== DYNLL2 – Dynein light chain 2, cytoplasmic in Bos taurus ==

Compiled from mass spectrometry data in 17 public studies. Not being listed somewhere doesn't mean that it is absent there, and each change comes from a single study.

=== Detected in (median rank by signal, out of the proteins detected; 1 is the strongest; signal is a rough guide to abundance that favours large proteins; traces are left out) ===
sperm: no. 26 of 1700 (3 studies, 25 to 56)
anterior pituitary: no. 290 of 3800 (1 study)
arcuate nucleus: no. 570 of 4300 (1 study)
cerebral cortex: no. 390 of 1200 (1 study)
oocytes: no. 340 of 840 (1 study)
liver: no. 350 of 720 (1 study)
blastocyst: no. 680 of 2300 (1 study)
endometrial epithelial cells: no. 690 of 1700 (1 study)
peripheral blood lymphocytes: no. 870 of 1900 (1 study)
testis: no. 1900 of 4400 (1 study)
rumen epithelium: no. 2000 of 3000 (1 study)
kidney: no. 3000 of 5200 (1 study)

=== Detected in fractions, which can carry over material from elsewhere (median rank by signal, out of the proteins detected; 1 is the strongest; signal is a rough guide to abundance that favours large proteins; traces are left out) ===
oviduct, decellularized extracellular matrix: no. 220 of 2500 (1 study)
uterine fluid, extracellular vesicles: no. 300 of 2100 (1 study)
endometrium, decellularized extracellular matrix: no. 280 of 1900 (1 study)
rod outer segments, membranes: no. 360 of 2900 (1 study)
ovarian medulla, decellularized extracellular matrix: no. 360 of 2200 (1 study)
ovarian cortex, decellularized extracellular matrix: no. 350 of 1900 (1 study)